Title: PC 30:3

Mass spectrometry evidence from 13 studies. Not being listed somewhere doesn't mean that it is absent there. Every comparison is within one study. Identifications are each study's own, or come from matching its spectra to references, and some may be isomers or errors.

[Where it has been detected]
• blood plasma (Homo sapiens) — 3 studies
• Huh-7 Lok cells (Homo sapiens) — 2 studies
• blood serum (Homo sapiens) — 1 study
• pancreatic cyst fluid (Homo sapiens) — 1 study
• hepatocytes (Homo sapiens) — 1 study
• MIA PaCa-2 cells (Homo sapiens) — 1 study
• sciatic nerve (Mus musculus) — 1 study
• kidney (Mus musculus) — 1 study
• lung (Mus musculus) — 1 study
• mPDAC1 cells (Mus musculus) — 1 study
• pancreatic cancer cells (Mus musculus) — 1 study

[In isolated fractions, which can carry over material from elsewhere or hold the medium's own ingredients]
• skeletal muscle, mitochondria (Mus musculus) — 1 study

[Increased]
• mouse pancreatic ductal adenocarcinoma mPDAC1 cells cultured in RPMI | alpha-eleostearic acid (50 uM, 24 h) vs vehicle, in RPMI | 23-fold (n=3)
• mouse pancreatic ductal adenocarcinoma mPDAC1 cells cultured in tumor interstitial fluid medium (TIFM) | alpha-eleostearic acid (50 uM, 24 h) vs vehicle, in TIFM | 53-fold (n=3)
• mouse pancreatic ductal adenocarcinoma mPDAC1 cells cultured in TIFM supplemented with arginine (1.149 mM) | alpha-eleostearic acid (50 uM, 24 h) vs vehicle, in TIFM plus arginine | 40-fold (n=3)
• mouse mPDAC1 pancreatic cancer cells cultured in RPMI | tung oil-BSA vs fatty acid-free BSA, cells in RPMI | 5.5-fold (n=3)
• mouse mPDAC1 pancreatic cancer cells cultured in TIFM (tumor interstitial fluid medium) | tung oil-BSA vs fatty acid-free BSA, cells in TIFM | 8.1-fold (n=3)

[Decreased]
• cultured primary human hepatocytes | fatty acid-enriched medium vs untreated | 3.5-fold (n=4)
• KrasG12D; Trp53-null mouse pancreatic ductal adenocarcinoma cells (mPDAC1) cultured in TIFM | lipid-depleted vs lipid-replete serum, in TIFM | 2.1-fold (n=3)
• KrasG12D; Trp53-null mouse pancreatic ductal adenocarcinoma cells (mPDAC1) cultured in TIFM supplemented with 1.149 mM arginine vs KrasG12D; Trp53-null mouse pancreatic ductal adenocarcinoma cells (mPDAC1) cultured in TIFM | arginine supplementation (1.149 mM) vs none, in TIFM with lipid-replete serum | 1.7-fold (n=3)